## ZEAMMB73_Zm00001d016373, Aminopeptidase, Zea mays

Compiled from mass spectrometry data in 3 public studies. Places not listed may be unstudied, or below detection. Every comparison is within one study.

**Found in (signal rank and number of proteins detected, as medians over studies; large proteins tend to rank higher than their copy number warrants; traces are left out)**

  root: rank 300 of 1600 (2 studies, 300 to 310)
  leaf: rank 530 of 1500 (1 study)

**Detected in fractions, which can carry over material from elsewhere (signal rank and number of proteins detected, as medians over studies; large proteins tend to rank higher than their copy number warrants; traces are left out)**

  leaf, depleted of abundant proteins: rank 350 of 2100 (1 study)

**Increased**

  RuBisCO-depleted leaf extracts of maize inbred B73 | drought (10 days) vs well-watered, in inbred B73 | 1.6-fold (n=3)
  leaves of popcorn maize seedlings of the osmotic-sensitive inbred line 1877-3 | PEG osmotic stress vs control in sensitive line | 1.9-fold (n=3)